**SEC24A Protein transport protein Sec24A isoform 1 in Sus scrofa**

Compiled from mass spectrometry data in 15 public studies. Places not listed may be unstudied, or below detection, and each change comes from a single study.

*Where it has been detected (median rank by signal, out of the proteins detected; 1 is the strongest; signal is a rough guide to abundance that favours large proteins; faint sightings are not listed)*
pancreas  no. 1400 of 6500 (2 studies, 1100 to 1600)
pituitary gland  no. 1400 of 6400 (1 study)
IPEC-J2 cells  no. 820 of 2000 (1 study)
liver  no. 1200 of 3700 (2 studies, 1000 to 1300)
IPEC-J2 cells (Sus scrofa with Salmonella enterica)  no. 870 of 2100 (1 study)
duodenum  no. 1100 of 3500 (1 study)
pancreatic ductal organoids  no. 1900 of 8300 (1 study)
kidney  no. 1400 of 3300 (1 study)
jejunum  no. 1500 of 3500 (1 study)
vocal fold  no. 1000 of 1600 (1 study)
endometrium  no. 1900 of 5100 (1 study)
stomach pylorus  no. 1500 of 3000 (1 study)
proximal colon  no. 1700 of 3500 (1 study)
distal colon  no. 1700 of 3200 (1 study)
lung  no. 2400 of 4600 (1 study)
cecum  no. 2100 of 3500 (1 study)
lung  no. 3400 of 6100 (1 study)
anterior pituitary cells  no. 3500 of 6400 (1 study)
left atrium  no. 3300 of 5200 (1 study)
right atrium  no. 3300 of 5200 (1 study)